Title: Salmonella enterica eco – Ecotin precursor. [FQ312003.1_prot_CBW18334.1_2240]

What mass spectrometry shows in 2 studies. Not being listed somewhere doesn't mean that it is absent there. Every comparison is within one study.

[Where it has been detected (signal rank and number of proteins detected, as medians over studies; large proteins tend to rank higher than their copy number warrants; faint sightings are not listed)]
- cultured cells	no. 530 of 1600 (2 studies, 290 to 780)

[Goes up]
- Salmonella enterica serovar Typhimurium SL1344 cultures grown in LB 0.3 M NaCl for 4 h; 1 mM 3-methylindole vs mock: 1.4x (n=4)
- Salmonella enterica serovar Typhimurium SL1344 cultures grown in LB 0.3 M NaCl for 4 h; 1 mM 6-methylindole vs mock: 1.6x (n=4)